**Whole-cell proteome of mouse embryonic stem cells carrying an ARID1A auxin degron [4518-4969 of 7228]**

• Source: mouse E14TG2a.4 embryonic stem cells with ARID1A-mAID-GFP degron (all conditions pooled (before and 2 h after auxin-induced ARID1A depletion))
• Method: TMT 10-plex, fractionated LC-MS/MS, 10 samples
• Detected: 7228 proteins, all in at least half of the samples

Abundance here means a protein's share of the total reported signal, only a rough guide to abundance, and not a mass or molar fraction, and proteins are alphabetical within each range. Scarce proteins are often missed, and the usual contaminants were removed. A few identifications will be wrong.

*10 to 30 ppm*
symbol	accession	protein
Abcb10	Q9JI39	ATP-binding cassette sub-family B member 10, mitochondrial
Abraxas1	Q8BPZ8	BRCA1-A complex subunit Abraxas 1
Acd	Q5EE38	Adrenocortical dysplasia protein
Afap1	Q80YS6	Actin filament-associated protein 1
Agpat5	Q9D1E8	1-acyl-sn-glycerol-3-phosphate acyltransferase epsilon
Aim2	Q91VJ1	Interferon-inducible protein AIM2
Akap10	O88845	A-kinase anchor protein 10, mitochondrial
Alg11	Q3TZM9	GDP-Man:Man(3)GlcNAc(2)-PP-Dol alpha-1,2-mannosyltransferase
Alkbh5	Q3TSG4	RNA demethylase ALKBH5
Alkbh8	Q80Y20	tRNA (carboxymethyluridine(34)-5-O)-methyltransferase ALKBH8
Ambra1	A2AH22	Activating molecule in BECN1-regulated autophagy protein 1
Ammecr1l	Q8JZZ6	AMMECR1-like protein
Amotl2	Q8K371	Angiomotin-like protein 2
Amph	Q7TQF7	Amphiphysin
Ank3	G5E8K5	Ankyrin-3
Anxa3	O35639	Annexin A3
Anxa8	O35640	Annexin A8
Ap3s2	Q8BSZ2	AP-3 complex subunit sigma-2
Apc	Q61315	Adenomatous polyposis coli protein
Aplp2	Q06335	Amyloid beta precursor like protein 2
Aptx	Q7TQC5	Aprataxin
Arfgap3	Q9D8S3	ADP-ribosylation factor GTPase-activating protein 3
Arhgap10	Q6Y5D8	Rho GTPase-activating protein 10
Arhgap11a	Q80Y19	Rho GTPase-activating protein 11A
Arhgap19	Q8BRH3	Rho GTPase-activating protein 19
Arhgap21	Q6DFV3	Rho GTPase-activating protein 21
Ark2n	Q8BH50	Protein ARK2N
Arl2	Q9D0J4	ADP-ribosylation factor-like protein 2
Arl6ip1	Q9JKW0	ADP-ribosylation factor-like protein 6-interacting protein 1
Arl6ip5	Q8R5J9	PRA1 family protein 3
Armh3	Q6PD19	Armadillo-like helical domain-containing protein 3
Asb6	Q91ZU1	Ankyrin repeat and SOCS box protein 6
Asf1b	Q9DAP7	Histone chaperone ASF1B
Atg7	Q9D906	Ubiquitin-like modifier-activating enzyme ATG7
Atp2c1	Q80XR2	Calcium-transporting ATPase type 2C member 1
Atp6v1g1	Q9CR51	V-type proton ATPase subunit G 1
Atpaf2	Q91YY4	ATP synthase mitochondrial F1 complex assembly factor 2
Auh	Q9JLZ3	Methylglutaconyl-CoA hydratase, mitochondrial
B3glct	Q8BHT6	Beta-1,3-glucosyltransferase
Banp	Q8VBU8	Protein BANP
Bbx	Q8VBW5	HMG box transcription factor BBX
Bet1	O35623	BET1 homolog
Bloc1s2	Q9CWG9	Biogenesis of lysosome-related organelles complex 1 subunit 2
Bnip1	Q6QD59	Vesicle transport protein SEC20
Bnip3l	Q9Z2F7	BCL2/adenovirus E1B 19 kDa protein-interacting protein 3-like
Bora	Q8BS90	Protein aurora borealis
Borcs5	Q9D920	BLOC-1-related complex subunit 5
Bpnt2	Q80V26	Golgi-resident adenosine 3',5'-bisphosphate 3'-phosphatase
Brap	Q99MP8	BRCA1-associated protein
Brms1	Q99N20	Breast cancer metastasis-suppressor 1 homolog
Ca4	Q64444	Carbonic anhydrase 4
Camkv	Q3UHL1	CaM kinase-like vesicle-associated protein
Capg	P24452	Macrophage-capping protein
Capn7	Q9R1S8	Calpain-7
Capns1	O88456	Calpain small subunit 1
Casp8ap2	Q9WUF3	CASP8-associated protein 2
Castor1	Q9CWQ8	Cytosolic arginine sensor for mTORC1 subunit 1
Cbr4	Q91VT4	3-oxoacyl-[acyl-carrier-protein] reductase
Cbx2	P30658	Chromobox protein homolog 2
Ccdc137	Q8R0K4	Coiled-coil domain-containing protein 137
Ccdc150	Q8CDI7	Coiled-coil domain-containing protein 150
Ccdc186	Q8C9S4	Coiled-coil domain-containing protein 186
Ccdc51	Q3URS9	Mitochondrial potassium channel
Ccdc59	Q8R2N0	Thyroid transcription factor 1-associated protein 26
Ccnl1	Q52KE7	Cyclin-L1
Cd38	P56528	ADP-ribosyl cyclase/cyclic ADP-ribose hydrolase 1
Cd81	P35762	CD81 antigen
Cdan1	Q8CC12	Codanin-1
Cdc6	O89033	Cell division control protein 6 homolog
Cdh3	P10287	Cadherin-3
Cdyl2	Q9D5D8	Chromodomain Y-like protein 2
Cenpo	Q8K015	Centromere protein O
Cep57	Q8CEE0	Centrosomal protein of 57 kDa
Cep72	Q9D3R3	Centrosomal protein of 72 kDa
Cep78	Q6IRU7	Centrosomal protein of 78 kDa
Cers4	Q9D6J1	Ceramide synthase 4
Cfap36	Q8C6E0	Cilia- and flagella-associated protein 36
Cfap418	Q3UJP5	Cilia- and flagella-associated protein 418
Cgnl1	Q6AW69	Cingulin-like protein 1
Chmp3	Q9CQ10	Charged multivesicular body protein 3
Chmp5	Q9D7S9	Charged multivesicular body protein 5
Chtf8	P0CG15	Chromosome transmission fidelity protein 8 homolog
Ciao3	Q7TMW6	Cytosolic iron-sulfur assembly component 3
Clip1	Q922J3	CAP-Gly domain-containing linker protein 1
Clk3	O35492	Dual specificity protein kinase CLK3
Cln5	Q3UMW8	Bis(monoacylglycero)phosphate synthase CLN5
Cnot7	Q60809	CCR4-NOT transcription complex subunit 7
Cnpy3	Q9DAU1	Protein canopy homolog 3
Cnpy4	Q8BQ47	Protein canopy homolog 4
Col4a1	P02463	Collagen alpha-1(IV) chain
Commd7	Q8BG94	COMM domain-containing protein 7
Commd8	Q9CZG3	COMM domain-containing protein 8
Commd9	Q8K2Q0	COMM domain-containing protein 9
Cox7a1	P56392	Cytochrome c oxidase subunit 7A1, mitochondrial
Cpt1c	Q8BGD5	Palmitoyl thioesterase CPT1C
Cr1l	Q64735	Complement component receptor 1-like protein
Cry1	P97784	Cryptochrome-1
Csnk1g1	Q8BTH8	Casein kinase I isoform gamma-1
Ctbs	Q8R242	Di-N-acetylchitobiase
Ctu1	Q99J10	Cytoplasmic tRNA 2-thiolation protein 1
Cuedc2	Q9CXX9	CUE domain-containing protein 2
Cyb5r4	Q3TDX8	Cytochrome b5 reductase 4
Cyfip2	Q5SQX6	Cytoplasmic FMR1-interacting protein 2
Cyria	Q8BHZ0	CYFIP-related Rac1 interactor A
Dalrd3	Q6PJN8	DALR anticodon-binding domain-containing protein 3
Dap	Q91XC8	Death-associated protein 1
Dcun1d1	Q9QZ73	DCN1-like protein 1
Dcun1d3	Q8K0V2	DCN1-like protein 3
Dcxr	Q91X52	L-xylulose reductase
Derpc	P0CG14	Decreased expression in renal and prostate cancer protein
Dlg5	E9Q9R9	Disks large homolog 5
Dmtn	Q9WV69	Dematin
Dnajc16	Q80TN4	DnaJ homolog subfamily C member 16
Dnase2	P56542	Deoxyribonuclease-2-alpha
Dpm3	Q9D1Q4	Dolichol-phosphate mannosyltransferase subunit 3
Dpysl4	O35098	Dihydropyrimidinase-related protein 4
Dpysl5	Q9EQF6	Dihydropyrimidinase-related protein 5
Dsg2	O55111	Desmoglein-2
Eef2kmt	Q3UZW7	Protein-lysine N-methyltransferase EEF2KMT
Efr3a	Q8BG67	Protein EFR3 homolog A
Ehbp1	Q69ZW3	EH domain-binding protein 1
Eif1a	Q60872	Eukaryotic translation initiation factor 1A
Eif2ak4	Q9QZ05	eIF-2-alpha kinase GCN2
Elf2	Q9JHC9	ETS-related transcription factor Elf-2
Elp6	Q8BK75	Elongator complex protein 6
Eng	Q63961	Endoglin
Ephb4	P54761	Ephrin type-B receptor 4
Epm2aip1	Q8VEH5	EPM2A-interacting protein 1
Ercc6l2	Q9JIM3	DNA excision repair protein ERCC-6-like 2
Ergic1	Q9DC16	Endoplasmic reticulum-Golgi intermediate compartment protein 1
Ergic2	Q9CR89	Endoplasmic reticulum-Golgi intermediate compartment protein 2
Erlec1	Q8VEH8	Endoplasmic reticulum lectin 1
Ezh1	P70351	Histone-lysine N-methyltransferase EZH1
Fam111a	Q9D2L9	Serine protease FAM111A
Fam3c	Q91VU0	Protein FAM3C
Fam83h	Q148V8	Protein FAM83H
Fanca	Q9JL70	Fanconi anemia group A protein homolog
Fancm	Q8BGE5	Fanconi anemia group M protein homolog
Fbxo6	Q9QZN4	F-box only protein 6
Fhip2b	Q80YR2	FHF complex subunit HOOK-interacting protein 2B
Fkbp10	Q61576	Peptidyl-prolyl cis-trans isomerase FKBP10
Fsd1	Q7TPM6	Fibronectin type III and SPRY domain-containing protein 1
Fstl1	Q62356	Follistatin-related protein 1
Galm	Q8K157	Galactose mutarotase
Galnt1	O08912	Polypeptide N-acetylgalactosaminyltransferase 1
Gatb	Q99JT1	Glutamyl-tRNA(Gln) amidotransferase subunit B, mitochondrial
Gcc1	Q9D4H2	GRIP and coiled-coil domain-containing protein 1
Gfer	P56213	FAD-linked sulfhydryl oxidase ALR
Glrx	Q9QUH0	Glutaredoxin-1
Gnaq	P21279	Guanine nucleotide-binding protein G(q) subunit alpha
Golga7	Q91W53	Golgin subfamily A member 7
Gpa33	Q9JKA5	Cell surface A33 antigen
Gpbp1	Q6NXH3	Vasculin
Gpbp1l1	Q6NZP2	Vasculin-like protein 1
Gpr107	Q8BUV8	Protein GPR107
Gsk3b	Q9WV60	Glycogen synthase kinase-3 beta
Gspt2	Q149F3	Eukaryotic peptide chain release factor GTP-binding subunit ERF3B
Gstm5	P48774	Glutathione S-transferase Mu 5
Gstz1	Q9WVL0	Maleylacetoacetate isomerase
Gtpbp3	Q923K4	5-taurinomethyluridine-[tRNA] synthase subunit GTPB3, mitochondrial
Guf1	Q8C3X4	Translation factor Guf1, mitochondrial
H1-6	Q07133	Histone H1t
Haspin	Q9Z0R0	Serine/threonine-protein kinase haspin
Hax1	O35387	HCLS1-associated protein X-1
Hdac4	Q6NZM9	Histone deacetylase 4
Heatr5a	Q5PRF0	HEAT repeat-containing protein 5A
Hip1r	Q9JKY5	Huntingtin-interacting protein 1-related protein
Hira	Q61666	Protein HIRA
Hm13	Q9D8V0	Signal peptide peptidase
Hmg20b	Q9Z104	SWI/SNF-related matrix-associated actin-dependent regulator of chromatin subfamily E member 1-related
Homer3	Q99JP6	Homer protein homolog 3
Hras	Q61411	GTPase HRas
Hspa13	Q8BM72	Heat shock 70 kDa protein 13
Htra1	Q9R118	Serine protease HTRA1
Icmt	Q9EQK7	Protein-S-isoprenylcysteine O-methyltransferase
Ifi30	Q9ESY9	Gamma-interferon-inducible lysosomal thiol reductase
Ifrd1	P19182	Interferon-related developmental regulator 1
Ift140	E9PY46	Intraflagellar transport protein 140 homolog
Ift20	Q61025	Intraflagellar transport protein 20 homolog
Ift74	Q8BKE9	Intraflagellar transport protein 74 homolog
Ift81	O35594	Intraflagellar transport protein 81 homolog
Ikbip	Q9DBZ1	Inhibitor of nuclear factor kappa-B kinase-interacting protein
Ikbkb	O88351	Inhibitor of nuclear factor kappa-B kinase subunit beta
Ing1	Q9QXV3	Inhibitor of growth protein 1
Ing4	Q8C0D7	Inhibitor of growth protein 4
Ing5	Q9D8Y8	Inhibitor of growth protein 5
Ireb2	Q811J3	Iron-responsive element-binding protein 2
Jagn1	Q5XKN4	Protein jagunal homolog 1
Kank3	Q9Z1P7	KN motif and ankyrin repeat domain-containing protein 3
Kansl2	Q8BQR4	KAT8 regulatory NSL complex subunit 2
Kat2b	Q9JHD1	Histone acetyltransferase KAT2B
Kif13a	Q9EQW7	Kinesin-like protein KIF13A
Kif18a	Q91WD7	Kinesin-like protein KIF18A
Kif3a	P28741	Kinesin-like protein KIF3A
Kif7	B7ZNG0	Kinesin-like protein KIF7
Kras	P32883	GTPase KRas
L1cam	P11627	Neural cell adhesion molecule L1
Lamb2	Q61292	Laminin subunit beta-2
Lancl1	O89112	Glutathione S-transferase LANCL1
Lgalsl	Q8VED9	Galectin-related protein
Lgmn	O89017	Legumain
Lin54	Q571G4	Protein lin-54 homolog
Lmf2	Q8C3X8	Lipase maturation factor 2
Lpin1	Q91ZP3	Phosphatidate phosphatase LPIN1
Lpl	P11152	Lipoprotein lipase
Lrrfip2	Q91WK0	Leucine-rich repeat flightless-interacting protein 2
Lrriq1	Q0P5X1	Leucine-rich repeat- and IQ domain-containing protein 1
Lsm1	Q8VC85	U6 snRNA-associated Sm-like protein LSm1
Lyrm4	Q8K215	LYR motif-containing protein 4
Maged1	Q9QYH6	Melanoma-associated antigen D1
Map1lc3b	Q9CQV6	Microtubule-associated protein 1 light chain 3 beta
Map2k7	Q8CE90	Dual specificity mitogen-activated protein kinase kinase 7
Map3k20	Q9ESL4	Mitogen-activated protein kinase kinase kinase 20
Map7d1	A2AJI0	MAP7 domain-containing protein 1
Map7d2	A2AG50	MAP7 domain-containing protein 2
Mapk9	Q9WTU6	Mitogen-activated protein kinase 9
Mapkapk2	P49138	MAP kinase-activated protein kinase 2
Mars2	Q499X9	Methionine--tRNA ligase, mitochondrial
Mau2	Q9D2X5	MAU2 chromatid cohesion factor homolog
Mcm10	Q0VBD2	Protein MCM10 homolog
Meaf6	Q2VPQ9	Chromatin modification-related protein MEAF6
Med22	Q62276	Mediator of RNA polymerase II transcription subunit 22
Med7	Q9CZB6	Mediator of RNA polymerase II transcription subunit 7
Mib1	Q80SY4	E3 ubiquitin-protein ligase MIB1
Mib2	Q8R516	E3 ubiquitin-protein ligase MIB2
Mief1	Q8BGV8	Mitochondrial dynamics protein MID51
Mis12	Q9CY25	Protein MIS12 homolog
Mlf2	Q99KX1	Myeloid leukemia factor 2
Mlst8	Q9DCJ1	Target of rapamycin complex subunit LST8
Mmtag2	Q99LX5	Multiple myeloma tumor-associated protein 2 homolog
Mnd1	Q8K396	Meiotic nuclear division protein 1 homolog
Mospd2	Q9CWP6	Motile sperm domain-containing protein 2
Mpv17	P19258	Mitochondrial inner membrane protein Mpv17
Mrnip	Q9D1F5	MRN complex-interacting protein
Mrpl18	Q9CQL5	Large ribosomal subunit protein uL18m
Mrpl34	Q99N91	Large ribosomal subunit protein bL34m
Mrpl42	Q9CPV3	Large ribosomal subunit protein mL42
Mrpl57	Q9CQF8	Large ribosomal subunit protein mL63
Mrps18b	Q99N84	Small ribosomal subunit protein mS40
Mrps24	Q9CQV5	Small ribosomal subunit protein uS3m
Mtnd1	P03888	NADH-ubiquinone oxidoreductase chain 1
Mtnd5	P03921	NADH-ubiquinone oxidoreductase chain 5
Mvb12a	Q78HU3	Multivesicular body subunit 12A
Myh11	O08638	Myosin-11
Myo6	Q64331	Unconventional myosin-VI
Myo9a	Q8C170	Unconventional myosin-IXa
Nab2	Q61127	NGFI-A-binding protein 2
Naga	Q9QWR8	Alpha-N-acetylgalactosaminidase
Nars2	Q8BGV0	Asparaginyl-tRNA synthetase
Ndufaf3	Q9JKL4	NADH dehydrogenase [ubiquinone] 1 alpha subcomplex assembly factor 3
Ndufb8	Q9D6J5	NADH dehydrogenase [ubiquinone] 1 beta subcomplex subunit 8, mitochondrial
Nemp1	Q6ZQE4	Nuclear envelope integral membrane protein 1
Ngrn	Q99KS2	Neugrin
Niban1	Q3UW53	Protein Niban 1
Nktr	P30415	NK-tumor recognition protein
Nr0b1	Q61066	Nuclear receptor subfamily 0 group B member 1
Numbl	O08919	Numb-like protein
Odr4	Q4PJX1	Protein odr-4 homolog
Optn	Q8K3K8	Optineurin
P33monox	Q9DBN4	Putative monooxygenase p33MONOX
P4ha2	Q60716	Prolyl 4-hydroxylase subunit alpha-2
Pacsin1	Q61644	Protein kinase C and casein kinase substrate in neurons protein 1
Pacsin3	Q99JB8	Protein kinase C and casein kinase II substrate protein 3
Pank1	Q8K4K6	Pantothenate kinase 1
Pced1b	Q8BGX1	PC-esterase domain-containing protein 1B
Pde6d	O55057	Retinal rod rhodopsin-sensitive cGMP 3',5'-cyclic phosphodiesterase subunit delta
Pdha2	P35487	Pyruvate dehydrogenase E1 component subunit alpha, testis-specific form, mitochondrial
Peak1	Q69Z38	Inactive tyrosine-protein kinase PEAK1
Pex13	Q9D0K1	Peroxisomal membrane protein PEX13
Pex3	Q9QXY9	Peroxisomal biogenesis factor 3
Pgap1	Q3UUQ7	GPI inositol-deacylase
Pggt1b	Q8BUY9	Geranylgeranyl transferase type-1 subunit beta
Phaf1	Q922R1	Phagosome assembly factor 1
Phf12	Q5SPL2	PHD finger protein 12
Pik3cb	Q8BTI9	Phosphatidylinositol 4,5-bisphosphate 3-kinase catalytic subunit beta isoform
Pip4p1	Q3TWL2	Type 1 phosphatidylinositol 4,5-bisphosphate 4-phosphatase
Pitpnc1	Q8K4R4	Cytoplasmic phosphatidylinositol transfer protein 1
Pkd2	O35245	Polycystin-2
Pla2g15	Q8VEB4	Lysosomal phospholipase A and acyltransferase
Pla2g6	P97819	85/88 kDa calcium-independent phospholipase A2
Pld3	O35405	5'-3' exonuclease PLD3
Plekhf1	Q3TB82	Pleckstrin homology domain-containing family F member 1
Pms2	P54279	Mismatch repair endonuclease PMS2
Pnpo	Q91XF0	Pyridoxine-5'-phosphate oxidase
Pole4	Q9CQ36	DNA polymerase epsilon subunit 4
Polg	P54099	DNA polymerase subunit gamma-1
Polr1f	Q78WZ7	DNA-directed RNA polymerase I subunit RPA43
Polr1h	Q791N7	DNA-directed RNA polymerase I subunit RPA12
Polr2k	Q63871	DNA-directed RNA polymerases I, II, and III subunit RPABC4
Pon2	Q62086	Serum paraoxonase/arylesterase 2
Ppp1r14a	Q91VC7	Protein phosphatase 1 regulatory subunit 14A
Praf2	Q9JIG8	PRA1 family protein 2
Prpf40b	Q80W14	Pre-mRNA-processing factor 40 homolog B
Psmg3	Q9CZH3	Proteasome assembly chaperone 3
Ptdss2	Q9Z1X2	Phosphatidylserine synthase 2
Pten	O08586	Phosphatidylinositol 3,4,5-trisphosphate 3-phosphatase and dual-specificity protein phosphatase PTEN
Ptrhd1	D3Z4S3	Putative peptidyl-tRNA hydrolase PTRHD1
Pxk	Q8BX57	PX domain-containing protein kinase-like protein
Q5XFZ0	Q5XFZ0	UPF0711 protein C18orf21 homolog
Q80X32	Q80X32	UPF0461 protein C5orf24 homolog
Q8C5K5	Q8C5K5	Uncharacterized protein CXorf38 homolog
Q9CQ90	Q9CQ90	Uncharacterized protein C9orf85 homolog
Rab4b	Q91ZR1	Ras-related protein Rab-4B
Rabac1	Q9Z0S9	Prenylated Rab acceptor protein 1
Rad1	Q9QWZ1	Cell cycle checkpoint protein RAD1
Rad54b	Q6PFE3	DNA repair and recombination protein RAD54B
Ramac	Q9CQY2	RNA guanine-N7 methyltransferase activating subunit
Ranbp10	Q6VN19	Ran-binding protein 10
Rasgrp2	Q9QUG9	RAS guanyl-releasing protein 2
Rb1cc1	Q9ESK9	RB1-inducible coiled-coil protein 1
Rbck1	Q9WUB0	RanBP-type and C3HC4-type zinc finger-containing protein 1
Rbl1	Q64701	Retinoblastoma-like protein 1
Rbm47	Q91WT8	RNA-binding protein 47
Rcbtb1	Q6NXM2	RCC1 and BTB domain-containing protein 1
Rcc1l	Q9CYF5	RCC1-like G exchanging factor-like protein
Rdh13	Q8CEE7	Retinol dehydrogenase 13
Recql4	Q75NR7	ATP-dependent DNA helicase Q4
Rexo1	Q7TT28	RNA exonuclease 1 homolog
Ripk3	Q9QZL0	Receptor-interacting serine/threonine-protein kinase 3
Ripor1	Q68FE6	Rho family-interacting cell polarization regulator 1
Rlig1	Q8BHN7	RNA ligase 1
Rmnd5a	Q80YQ8	E3 ubiquitin-protein ligase RMND5A
Rnf126	Q91YL2	E3 ubiquitin-protein ligase RNF126
Rnf14	Q9JI90	E3 ubiquitin-protein ligase RNF14
rp9	P97762	Retinitis pigmentosa 9 protein homolog
Rpap2	Q8VC34	Putative RNA polymerase II subunit B1 CTD phosphatase Rpap2
Rps6kb1	Q8BSK8	Ribosomal protein S6 kinase beta-1
Rpusd3	Q14AI6	Mitochondrial mRNA pseudouridine synthase Rpusd3
Rras	P10833	Ras-related protein R-Ras
Rtel1	Q0VGM9	Regulator of telomere elongation helicase 1
Rtf2	Q99K95	Replication termination factor 2
Rtn1	Q8K0T0	Reticulon-1
Rufy2	Q8R4C2	RUN and FYVE domain-containing protein 2
Rusf1	Q91W34	RUS family member 1
Samd1	D3YXK1	Sterile alpha motif domain-containing protein 1
Sema4d	O09126	Semaphorin-4D
Senp6	Q6P7W0	Sentrin-specific protease 6
Setd1b	Q8CFT2	Histone-lysine N-methyltransferase SETD1B
Sgsm3	Q8VCZ6	Small G protein signaling modulator 3
Sh2b1	Q91ZM2	SH2B adapter protein 1
Sh3bp4	Q921I6	SH3 domain-binding protein 4
Shfl	Q8CAK3	Shiftless antiviral inhibitor of ribosomal frameshifting protein homolog
Sigmar1	O55242	Sigma non-opioid intracellular receptor 1
Sike1	Q9CPR7	Suppressor of IKBKE 1
Sirt2	Q8VDQ8	NAD-dependent protein deacetylase sirtuin-2
Sirt5	Q8K2C6	NAD-dependent protein deacylase sirtuin-5, mitochondrial
Six4	Q61321	Homeobox protein SIX4
Slain2	Q8CI08	SLAIN motif-containing protein 2
Slc1a4	O35874	Neutral amino acid transporter A
Slc1a5	P51912	Neutral amino acid transporter B(0)
Slc25a12	Q8BH59	Electrogenic aspartate/glutamate antiporter SLC25A12, mitochondrial
Slc33a1	Q99J27	Acetyl-coenzyme A transporter 1
Slc38a2	Q8CFE6	Sodium-coupled neutral amino acid symporter 2
Snrnp27	Q8K194	U4/U6.U5 small nuclear ribonucleoprotein 27 kDa protein
Snx10	Q9CWT3	Sorting nexin-10
Snx17	Q8BVL3	Sorting nexin-17
Soat1	Q61263	Sterol O-acyltransferase 1
Sohlh2	Q9D489	Spermatogenesis- and oogenesis-specific basic helix-loop-helix-containing protein 2
Sp2	Q9D2H6	Transcription factor Sp2
Spcs3	Q6ZWQ7	Signal peptidase complex subunit 3
Spg11	Q3UHA3	Spatacsin
Spindoc	Q05AH6	Spindlin interactor and repressor of chromatin-binding protein
Spint1	Q9R097	Kunitz-type protease inhibitor 1
Spns1	Q8R0G7	Protein spinster homolog 1
Spty2d1	Q68FG3	Protein SPT2 homolog
Sqstm1	Q64337	Sequestosome-1
Stk17b	Q8BG48	Serine/threonine-protein kinase 17B
Stk25	Q9Z2W1	Serine/threonine-protein kinase 25
Stk35	Q80ZW0	Serine/threonine-protein kinase 35
Stk38l	Q7TSE6	Serine/threonine-protein kinase 38-like
Ston2	Q8BZ60	Stonin-2
Stx8	O88983	Syntaxin-8
Stxbp1	O08599	Syntaxin-binding protein 1
Styxl2	Q148W8	Serine/threonine/tyrosine-interacting-like protein 2
Sufu	Q9Z0P7	Suppressor of fused homolog
Syce2	Q505B8	Synaptonemal complex central element protein 2
Tada3	Q8R0L9	Transcriptional adapter 3
Taf11	Q99JX1	Transcription initiation factor TFIID subunit 11
Taf12	Q8VE65	Transcription initiation factor TFIID subunit 12
Taf3	Q5HZG4	Transcription initiation factor TFIID subunit 3
Taf7l	Q9D3R9	Transcription initiation factor TFIID subunit 7-like
Taf8	Q9EQH4	Transcription initiation factor TFIID subunit 8
Tagln3	Q9R1Q8	Transgelin-3
Tatdn1	Q6P8M1	Deoxyribonuclease TATDN1
Tbc1d1	Q60949	TBC1 domain family member 1
Tdrkh	Q80VL1	Tudor and KH domain-containing protein
Tead1	P30051	Transcriptional enhancer factor TEF-1
Telo2	Q9DC40	Telomere length regulation protein TEL2 homolog
Tent2	Q91YI6	Poly(A) RNA polymerase GLD2
Tep1	P97499	Telomerase protein component 1
Tgif1	P70284	Homeobox protein TGIF1
Thap11	Q9JJD0	THAP domain-containing protein 11
Thap12	Q9CUX1	52 kDa repressor of the inhibitor of the protein kinase
Tle5	P63002	TLE family member 5
Tlk1	Q8C0V0	Serine/threonine-protein kinase tousled-like 1
Tmco1	Q921L3	Calcium load-activated calcium channel
Tmed5	Q9CXE7	Transmembrane emp24 domain-containing protein 5
Tmem126a	Q9D8Y1	Transmembrane protein 126A
Tmem165	P52875	Putative divalent cation/proton antiporter TMEM165
Tmem167a	Q9CR64	Protein kish-A
Tmem205	Q91XE8	Transmembrane protein 205
Tmem230	Q8CIB6	Transmembrane protein 230
Tmem30a	Q8VEK0	Cell cycle control protein 50A
Tmem9	Q9CR23	Proton-transporting V-type ATPase complex assembly regulator TMEM9
Tnfrsf10b	Q9QZM4	Tumor necrosis factor receptor superfamily member 10B
Tnks	Q6PFX9	Poly [ADP-ribose] polymerase tankyrase-1
Tom1l1	Q923U0	TOM1-like protein 1
Topors	Q80Z37	E3 ubiquitin-protein ligase Topors
Tpd52l1	O54818	Tumor protein D53
Trim2	Q9ESN6	Tripartite motif-containing protein 2
Trmo	Q562D6	tRNA (adenine(37)-N6)-methyltransferase
Tsen54	Q8C2A2	tRNA-splicing endonuclease subunit Sen54
Tssc4	Q9JHE7	U5 small nuclear ribonucleoprotein TSSC4
Ttc23l	A6H6E9	Tetratricopeptide repeat protein 23-like
Tti1	Q91V83	TELO2-interacting protein 1 homolog
Tti2	Q8BGV4	TELO2-interacting protein 2
Txnrd3	Q99MD6	Thioredoxin reductase 3
Tyw5	A2RSX7	tRNA wybutosine-synthesizing protein 5
Uaca	Q8CGB3	Uveal autoantigen with coiled-coil domains and ankyrin repeats
Ubac2	Q8R1K1	Ubiquitin-associated domain-containing protein 2
Ubap1	Q8BH48	Ubiquitin-associated protein 1
Ube4a	E9Q735	Ubiquitin conjugation factor E4 A
Ufm1	P61961	Ubiquitin-fold modifier 1
Usf2	Q64705	Upstream stimulatory factor 2
Usp11	Q99K46	Ubiquitin carboxyl-terminal hydrolase 11
Usp17le	Q7M764	Ubiquitin carboxyl-terminal hydrolase 17-like protein E
Usp38	Q8BW70	Ubiquitin carboxyl-terminal hydrolase 38
Vamp4	O70480	Vesicle-associated membrane protein 4
Vamp7	P70280	Vesicle-associated membrane protein 7
Vps26c	O35075	Vacuolar protein sorting-associated protein 26C
Vps72	Q62481	Vacuolar protein sorting-associated protein 72 homolog
Vti1b	O88384	Vesicle transport through interaction with t-SNAREs homolog 1B
Washc3	Q9CR27	WASH complex subunit 3
Wbp4	Q61048	WW domain-binding protein 4
Wdr35	Q8BND3	WD repeat-containing protein 35
Wdr45b	Q9CR39	WD repeat domain phosphoinositide-interacting protein 3
Xpc	P51612	DNA repair protein complementing XP-C cells homolog
Yif1b	Q9CX30	Protein YIF1B
Zbtb14	Q08376	Zinc finger and BTB domain-containing protein 14
Zcchc7	B1AX39	Zinc finger CCHC domain-containing protein 7
Zfand2b	Q91X58	AN1-type zinc finger protein 2B
Zfpl1	Q9DB43	Zinc finger protein-like 1
Zfx	P17012	Zinc finger X-chromosomal protein
Zfyve26	Q5DU37	Zinc finger FYVE domain-containing protein 26
Zgpat	Q8VDM1	Zinc finger CCCH-type with G patch domain-containing protein
Znf143	O70230	Zinc finger protein 143
Znf414	Q9DCK4	Zinc finger protein 414
Znf771	Q8BJ90	Zinc finger protein 771
Znfx1	Q8R151	NFX1-type zinc finger-containing protein 1
Zrsr2	Q62377	U2 small nuclear ribonucleoprotein auxiliary factor 35 kDa subunit-related protein 2
Zscan4d	A7KBS4	Zinc finger and SCAN domain containing protein 4D
Zyx	Q62523	Zyxin